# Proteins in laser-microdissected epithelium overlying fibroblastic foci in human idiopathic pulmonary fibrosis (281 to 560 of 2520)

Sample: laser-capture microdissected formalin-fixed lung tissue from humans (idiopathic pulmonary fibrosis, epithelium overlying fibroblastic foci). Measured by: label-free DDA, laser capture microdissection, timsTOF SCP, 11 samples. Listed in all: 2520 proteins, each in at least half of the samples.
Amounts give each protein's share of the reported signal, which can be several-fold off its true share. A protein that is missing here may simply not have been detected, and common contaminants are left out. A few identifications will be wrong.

Proton-coupled zinc antiporter SLC30A9, mitochondrial (SLC30A9): 0.053%, detected in 10 of 11; Interleukin enhancer-binding factor 3 (ILF3): 0.053%; Coatomer subunit alpha (COPA): 0.053%; ATP-dependent RNA helicase A (DHX9): 0.053%; Anterior gradient protein 3 (AGR3): 0.053%; X-ray repair cross-complementing protein 5 (XRCC5): 0.053%; Glutamate dehydrogenase 1, mitochondrial (GLUD1): 0.052%; Immunoglobulin heavy constant gamma 2 (IGHG2): 0.052%; Actin-related protein 2 (ACTR2): 0.052%; F-box only protein 50 (NCCRP1): 0.052%; Napsin-A (NAPSA): 0.051%; Matrix metalloproteinase-23 (MMP23B): 0.051%; Large ribosomal subunit protein eL8 (RPL7A): 0.051%; Sciellin (SCEL): 0.051%; Dynein axonemal heavy chain 11 (DNAH11): 0.05%, detected in 10 of 11; Small ribosomal subunit protein eS25 (RPS25): 0.05%; Small ribosomal subunit protein uS11 (RPS14): 0.05%.
Calnexin (CANX): 0.05%; Histidine ammonia-lyase (HAL): 0.05%; Cathepsin Z (CTSZ): 0.049%; Protein POF1B (POF1B): 0.049%; Pulmonary surfactant-associated protein B (SFTPB): 0.049%; Matrix-remodeling-associated protein 5 (MXRA5): 0.049%, detected in 10 of 11; Aldo-keto reductase family 1 member A1 (AKR1A1): 0.048%; Probable ATP-dependent RNA helicase DDX23 (DDX23): 0.048%, detected in 10 of 11; Non-selective voltage-gated ion channel VDAC2 (VDAC2): 0.048%; Band 3 anion transport protein (SLC4A1): 0.048%; Large ribosomal subunit protein eL6 (RPL6): 0.047%; Lamin-B1 (LMNB1): 0.047%; T-complex protein 1 subunit alpha (TCP1): 0.047%; 14-3-3 protein gamma (YWHAG): 0.047%; X-ray repair cross-complementing protein 6 (XRCC6): 0.047%; Amine oxidase [flavin-containing] A (MAOA): 0.047%; Hypoxia up-regulated protein 1 (HYOU1): 0.047%.
Microtubule-actin cross-linking factor 1, isoforms 1/2/3/4/5 (MACF1): 0.047%; Large ribosomal subunit protein eL31 (RPL31): 0.047%; Src substrate cortactin (CTTN): 0.046%; Heterogeneous nuclear ribonucleoprotein A3 (HNRNPA3): 0.046%; Sodium channel and clathrin linker 1 (SCLT1): 0.046%, detected in 10 of 11; RNA-binding motif protein, X chromosome (RBMX): 0.046%; Galectin-1 (LGALS1): 0.046%; Cytosol aminopeptidase (LAP3): 0.045%; Catenin beta-1 (CTNNB1): 0.045%; Large ribosomal subunit protein eL15 (RPL15): 0.045%; Alpha-1-antichymotrypsin (SERPINA3): 0.045%; Programmed cell death 6-interacting protein (PDCD6IP): 0.045%; Heterogeneous nuclear ribonucleoprotein H (HNRNPH1): 0.045%; Proteasome subunit alpha type-6 (PSMA6): 0.044%; Isocitrate dehydrogenase [NADP], mitochondrial (IDH2): 0.044%; Vesicle-trafficking protein SEC22b (SEC22B): 0.044%; Protein diaphanous homolog 1 (DIAPH1): 0.044%.
RNA-binding protein RO60 (RO60): 0.044%; Large ribosomal subunit protein uL2 (RPL8): 0.044%; Protein disulfide-isomerase A6 (PDIA6): 0.044%; Ras-related protein Rab-1A (RAB1A): 0.043%; Core histone macro-H2A.1 (MACROH2A1): 0.043%; Complement C4-B (C4B): 0.043%; Non-selective voltage-gated ion channel VDAC1 (VDAC1): 0.043%; Macrophage migration inhibitory factor (MIF): 0.043%; Inositol 1,4,5-trisphosphate-gated calcium channel ITPR3 (ITPR3): 0.043%; T-complex protein 1 subunit beta (CCT2): 0.043%; Guanine nucleotide-binding protein G(i) subunit alpha-2 (GNAI2): 0.043%; Apolipoprotein D (APOD): 0.043%; Microtubule-associated protein 4 (MAP4): 0.042%; Serine/arginine-rich splicing factor 1 (SRSF1): 0.042%; Tubulin polymerization-promoting protein family member 3 (TPPP3): 0.042%; Muscleblind-like protein 1 (MBNL1): 0.042%; Ras-related protein Rab-7a (RAB7A): 0.042%.
Lumican (LUM): 0.042%; Ribonuclease inhibitor (RNH1): 0.042%; Golgin subfamily A member 3 (GOLGA3): 0.042%, detected in 9 of 11; Aconitate hydratase, mitochondrial (ACO2): 0.042%; Proteasome subunit beta type-1 (PSMB1): 0.042%; Annexin A7 (ANXA7): 0.042%; GTP:AMP phosphotransferase AK3, mitochondrial (AK3): 0.041%; Elongation factor 1-gamma (EEF1G): 0.041%; 10 kDa heat shock protein, mitochondrial (HSPE1): 0.041%; Glucosidase 2 subunit beta (PRKCSH): 0.041%; Carbonyl reductase [NADPH] 1 (CBR1): 0.041%; 4-trimethylaminobutyraldehyde dehydrogenase (ALDH9A1): 0.041%; Alpha-2-macroglobulin-like protein 1 (A2ML1): 0.041%; V-type proton ATPase subunit B, brain isoform (ATP6V1B2): 0.04%; Unconventional myosin-Ib (MYO1B): 0.04%; Large ribosomal subunit protein eL33 (RPL35A): 0.04%; Intercellular adhesion molecule 1 (ICAM1): 0.04%.
Cullin-associated NEDD8-dissociated protein 1 (CAND1): 0.04%; Large ribosomal subunit protein uL5 (RPL11): 0.04%; Nucleolin (NCL): 0.04%; Protein farnesyltransferase/geranylgeranyltransferase type-1 subunit alpha (FNTA): 0.04%, detected in 7 of 11; T-complex protein 1 subunit delta (CCT4): 0.04%; Cystatin-B (CSTB): 0.04%; POTE ankyrin domain family member I (POTEI): 0.04%; Large ribosomal subunit protein uL18 (RPL5): 0.04%; Spliceosome RNA helicase DDX39B (DDX39B): 0.04%; Small ribosomal subunit protein uS17 (RPS11): 0.04%; Zyxin (ZYX): 0.04%; Spectrin beta chain, erythrocytic (SPTB): 0.04%, detected in 10 of 11; Small ribosomal subunit protein uS9 (RPS16): 0.039%; Peroxiredoxin-6 (PRDX6): 0.039%; Reticulon-4 (RTN4): 0.039%; Proteasome subunit alpha type-3 (PSMA3): 0.039%; 2-oxoglutarate dehydrogenase complex component E1 (OGDH): 0.039%.
Carbonic anhydrase 2 (CA2): 0.039%; Transcription intermediary factor 1-beta (TRIM28): 0.039%; Epoxide hydrolase 1 (EPHX1): 0.038%; Sulfide:quinone oxidoreductase, mitochondrial (SQOR): 0.038%; AP-1 complex subunit beta-1 (AP1B1): 0.038%; Coronin-1A (CORO1A): 0.038%; Nucleoside diphosphate kinase A (NME1): 0.038%; Puromycin-sensitive aminopeptidase (NPEPPS): 0.038%; Carbonic anhydrase 3 (CA3): 0.037%; Small ribosomal subunit protein eS4, Y isoform 1 (RPS4Y1): 0.037%, detected in 10 of 11; Serpin B6 (SERPINB6): 0.037%; Plastin-3 (PLS3): 0.037%; Citrate synthase, mitochondrial (CS): 0.037%; ATP-dependent 6-phosphofructokinase, liver type (PFKL): 0.037%; Vasodilator-stimulated phosphoprotein (VASP): 0.037%; RNA-binding protein 14 (RBM14): 0.036%; Immunoglobulin kappa variable 3-20 (IGKV3-20): 0.036%.
Large ribosomal subunit protein uL1 (RPL10A): 0.036%; Proteasome activator complex subunit 1 (PSME1): 0.036%; Heterogeneous nuclear ribonucleoprotein L (HNRNPL): 0.036%; Serpin A12 (SERPINA12): 0.036%; Peroxiredoxin-5, mitochondrial (PRDX5): 0.036%; RuvB-like 2 (RUVBL2): 0.036%; HLA class II histocompatibility antigen, DRB1 beta chain (HLA-DRB1): 0.035%; Creatine kinase B-type (CKB): 0.035%; Palladin (PALLD): 0.035%; Ras-related protein Rab-6A (RAB6A): 0.035%; Small ribosomal subunit protein eS8 (RPS8): 0.035%; Collagen alpha-2(V) chain (COL5A2): 0.035%; Ubiquitin-conjugating enzyme E2 variant 1 (UBE2V1): 0.035%; Calpain-2 catalytic subunit (CAPN2): 0.035%; Protein PRRC2C (PRRC2C): 0.035%, detected in 8 of 11; Serum paraoxonase/arylesterase 1 (PON1): 0.035%, detected in 6 of 11; Cadherin-1 (CDH1): 0.034%, detected in 10 of 11.
Secretoglobin family 1D member 2 (SCGB1D2): 0.034%; Protein SET (SET): 0.034%; F-actin-capping protein subunit alpha-1 (CAPZA1): 0.034%; Endoplasmic reticulum resident protein 29 (ERP29): 0.034%; Extracellular matrix protein 1 (ECM1): 0.034%; RNA-splicing ligase RtcB homolog (RTCB): 0.034%; Integrin beta-1 (ITGB1): 0.034%; Rho GDP-dissociation inhibitor 1 (ARHGDIA): 0.034%; Phosphopentomutase (PGM2): 0.034%; HLA class I histocompatibility antigen, B alpha chain (HLA-B): 0.034%; Pro-cathepsin H (CTSH): 0.033%; Arachidonate 5-lipoxygenase-activating protein (ALOX5AP): 0.033%; Apolipoprotein A-I (APOA1): 0.033%; Calcyphosin (CAPS): 0.033%; Adenylate kinase 2, mitochondrial (AK2): 0.033%; ADP-ribosylation factor 4 (ARF4): 0.033%; N-acetyl-D-glucosamine kinase (NAGK): 0.033%.
UDP-glucose:glycoprotein glucosyltransferase 1 (UGGT1): 0.033%; Mitogen-activated protein kinase 1 (MAPK1): 0.032%; Unconventional myosin-Ic (MYO1C): 0.032%; All-trans-retinol dehydrogenase [NAD(+)] ADH1B (ADH1B): 0.032%; NPC intracellular cholesterol transporter 2 (NPC2): 0.032%; Large ribosomal subunit protein uL11 (RPL12): 0.032%; Endoplasmic reticulum resident protein 44 (ERP44): 0.032%; Splicing factor 3B subunit 3 (SF3B3): 0.032%; EH domain-containing protein 4 (EHD4): 0.032%; Membrane-associated progesterone receptor component 1 (PGRMC1): 0.032%; Serine/arginine-rich splicing factor 6 (SRSF6): 0.032%; Mannosyl-oligosaccharide glucosidase (MOGS): 0.032%; NADH-cytochrome b5 reductase 3 (CYB5R3): 0.032%; Myosin-10 (MYH10): 0.032%; Aldehyde dehydrogenase 1A1 (ALDH1A1): 0.032%; Adenylate kinase isoenzyme 1 (AK1): 0.032%; Phosphatidylethanolamine-binding protein 1 (PEBP1): 0.031%.
T-complex protein 1 subunit gamma (CCT3): 0.031%; Dolichyl-diphosphooligosaccharide--protein glycosyltransferase 48 kDa subunit (DDOST): 0.031%; Cytochrome b5 (CYB5A): 0.031%; Small nuclear ribonucleoprotein Sm D2 (SNRPD2): 0.031%; Serine/arginine-rich splicing factor 2 (SRSF2): 0.031%; Collagen alpha-1(IV) chain (COL4A1): 0.031%; V-type proton ATPase 16 kDa proteolipid subunit c (ATP6V0C): 0.031%; Caveolae-associated protein 1 (CAVIN1): 0.031%; Small ribosomal subunit protein uS7 (RPS5): 0.031%; Septin-9 (SEPTIN9): 0.031%; Eukaryotic initiation factor 4A-III (EIF4A3): 0.031%; Serine/arginine repetitive matrix protein 2 (SRRM2): 0.031%; FERM, ARHGEF and pleckstrin domain-containing protein 1 (FARP1): 0.031%; Polymeric immunoglobulin receptor (PIGR): 0.031%; AP-2 complex subunit alpha-1 (AP2A1): 0.03%; Proteasome subunit beta type-5 (PSMB5): 0.03%; Macrophage mannose receptor 1 (MRC1): 0.03%, detected in 10 of 11.
Coatomer subunit delta (ARCN1): 0.03%; Electron transfer flavoprotein subunit alpha, mitochondrial (ETFA): 0.03%; Small ribosomal subunit protein uS5 (RPS2): 0.03%; Golgi apparatus protein 1 (GLG1): 0.03%; EMILIN-1 (EMILIN1): 0.03%; Calponin-2 (CNN2): 0.03%; Matrin-3 (MATR3): 0.03%; Cell adhesion molecule CEACAM6 (CEACAM6): 0.03%, detected in 10 of 11; ATP-citrate synthase (ACLY): 0.03%; Poly(rC)-binding protein 2 (PCBP2): 0.03%; Actin-related protein 2/3 complex subunit 3 (ARPC3): 0.03%; Heterogeneous nuclear ribonucleoprotein F (HNRNPF): 0.03%; Prosaposin (PSAP): 0.03%; Leucine-rich PPR motif-containing protein, mitochondrial (LRPPRC): 0.03%; Small ribosomal subunit protein eS19 (RPS19): 0.03%; Hexokinase-3 (HK3): 0.029%, detected in 10 of 11; Large ribosomal subunit protein uL10 (RPLP0): 0.029%.
NAD(P) transhydrogenase, mitochondrial (NNT): 0.029%, detected in 10 of 11; Actin-related protein 2/3 complex subunit 2 (ARPC2): 0.029%; ELAV-like protein 1 (ELAVL1): 0.029%; Dipeptidyl peptidase 4 (DPP4): 0.029%; Coatomer subunit gamma-1 (COPG1): 0.029%; L-xylulose reductase (DCXR): 0.029%; V-type proton ATPase subunit E 1 (ATP6V1E1): 0.029%; BOS complex subunit NCLN (NCLN): 0.029%, detected in 10 of 11; PDZ and LIM domain protein 2 (PDLIM2): 0.029%; Protein ERGIC-53 (LMAN1): 0.029%; SH3 domain-binding glutamic acid-rich-like protein 3 (SH3BGRL3): 0.028%; Beta-hexosaminidase subunit beta (HEXB): 0.028%; Aldehyde dehydrogenase family 3 member A2 (ALDH3A2): 0.028%; Lysosomal acid glucosylceramidase (GBA1): 0.028%; Vacuolar protein sorting-associated protein 35 (VPS35): 0.028%; Protein Niban 2 (NIBAN2): 0.028%; 3-mercaptopyruvate sulfurtransferase (MPST): 0.028%.
Dihydrolipoyllysine-residue succinyltransferase component of 2-oxoglutarate dehydrogenase complex, mitochondrial (DLST): 0.028%; Small ribosomal subunit protein eS21 (RPS21): 0.028%; 3-hydroxyacyl-CoA dehydrogenase type-2 (HSD17B10): 0.028%; TP53-binding protein 1 (TP53BP1): 0.028%; ATPase family AAA domain-containing protein 3B (ATAD3B): 0.028%; Phosphoglucomutase-1 (PGM1): 0.028%; Proteasome subunit beta type-4 (PSMB4): 0.027%; Small ribosomal subunit protein uS15 (RPS13): 0.027%; Myosin light chain kinase, smooth muscle (MYLK): 0.027%; Histone H1.0 (H1-0): 0.027%; Ras-related protein Rab-5C (RAB5C): 0.027%; Proteasome subunit alpha type-7 (PSMA7): 0.027%; Nascent polypeptide-associated complex subunit alpha, muscle-specific form (NACA): 0.027%; Immunoglobulin J chain (JCHAIN): 0.027%; Rho GDP-dissociation inhibitor 2 (ARHGDIB): 0.027%; Ethylmalonyl-CoA decarboxylase (ECHDC1): 0.027%; Lysosomal alpha-glucosidase (GAA): 0.027%.
Small ribosomal subunit protein uS8 (RPS15A): 0.027%; Cytochrome c oxidase subunit 5A, mitochondrial (COX5A): 0.027%; Nuclear mitotic apparatus protein 1 (NUMA1): 0.027%; Latent-transforming growth factor beta-binding protein 2 (LTBP2): 0.027%; Calreticulin (CALR): 0.027%; Proteasome subunit alpha type-5 (PSMA5): 0.027%; ATP-binding cassette sub-family C member 10 (ABCC10): 0.027%, detected in 6 of 11; Specifically androgen-regulated gene protein (SARG): 0.027%; Ras-related C3 botulinum toxin substrate 1 (RAC1): 0.027%; Small ribosomal subunit protein eS26 (RPS26): 0.027%; Glutathione peroxidase 1 (GPX1): 0.027%; Syntaxin-7 (STX7): 0.027%; Flotillin-2 (FLOT2): 0.027%; Vesicle-fusing ATPase (NSF): 0.027%; Plasminogen activator inhibitor 2 (SERPINB2): 0.026%; Malate dehydrogenase, cytoplasmic (MDH1): 0.026%; Importin subunit beta-1 (KPNB1): 0.026%.
Pyruvate dehydrogenase E1 component subunit beta, mitochondrial (PDHB): 0.026%; GTP-binding nuclear protein Ran (RAN): 0.026%; Heterogeneous nuclear ribonucleoprotein D0 (HNRNPD): 0.026%; Valine--tRNA ligase (VARS1): 0.026%; Delta(3,5)-Delta(2,4)-dienoyl-CoA isomerase, mitochondrial (ECH1): 0.026%; RNA-binding protein Raly (RALY): 0.026%; Serine/arginine-rich splicing factor 7 (SRSF7): 0.026%; B-cell receptor-associated protein 31 (BCAP31): 0.026%; Alanine--tRNA ligase, cytoplasmic (AARS1): 0.026%; Kinesin-1 heavy chain (KIF5B): 0.026%; Drebrin-like protein (DBNL): 0.026%; Ceruloplasmin (CP): 0.026%; Exosome complex component RRP4 (EXOSC2): 0.026%, detected in 7 of 11; Bifunctional glutamate/proline--tRNA ligase (EPRS1): 0.026%; Heat shock 70 kDa protein 4 (HSPA4): 0.026%; Anterior gradient protein 2 homolog (AGR2): 0.026%, detected in 10 of 11; Peroxiredoxin-4 (PRDX4): 0.026%.
NADPH--cytochrome P450 reductase (POR): 0.025%; Procollagen galactosyltransferase 1 (COLGALT1): 0.025%, detected in 10 of 11; Scavenger receptor cysteine-rich domain-containing protein DMBT1 (DMBT1): 0.025%; Thioredoxin-dependent peroxide reductase, mitochondrial (PRDX3): 0.025%; Eukaryotic initiation factor 4A-II (EIF4A2): 0.025%; Catenin delta-1 (CTNND1): 0.025%; 2,4-dienoyl-CoA reductase [(3E)-enoyl-CoA-producing], mitochondrial (DECR1): 0.025%; Nidogen-1 (NID1): 0.025%.